Title: Sus scrofa DnaJ heat shock protein family (Hsp40) member C13 (DNAJC13)

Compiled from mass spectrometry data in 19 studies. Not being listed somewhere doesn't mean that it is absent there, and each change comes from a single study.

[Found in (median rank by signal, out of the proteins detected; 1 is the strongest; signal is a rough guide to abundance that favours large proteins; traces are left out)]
• anterior pituitary cells: rank 590 of 6400 (1 study)
• kidney: rank 580 of 3300 (1 study)
• oocytes: rank 480 of 1700 (1 study)
• endometrium: rank 970 of 5100 (1 study)
• pancreatic ductal organoids: rank 1400 of 8300 (1 study)
• pituitary gland: rank 1600 of 6400 (1 study)
• granulosa cells: rank 1500 of 3700 (2 studies)
• proximal colon: rank 1600 of 3500 (1 study)
• lung: rank 2200 of 6100 (1 study)
• peripheral blood mononuclear cells: rank 1700 of 2800 (1 study)
• airway leukocytes: rank 1600 of 2400 (1 study)
• caudate nucleus: rank 2300 of 5100 (1 study)
• jejunum: rank 1900 of 3500 (1 study)
• right atrium: rank 2400 of 5200 (1 study)
• right ventricle: rank 2400 of 5000 (1 study)
• left atrium: rank 2500 of 5200 (1 study)
• duodenum: rank 2100 of 3500 (1 study)
• left ventricle: rank 2500 of 5000 (1 study)
• liver: rank 2700 of 5600 (1 study)
• lung lower lobe: rank 2200 of 3200 (1 study)
• cerebral cortex: rank 2800 of 4600 (1 study)
• pancreas: rank 3400 of 6500 (2 studies, 2600 to 4300)
• lung: rank 3000 of 4600 (1 study)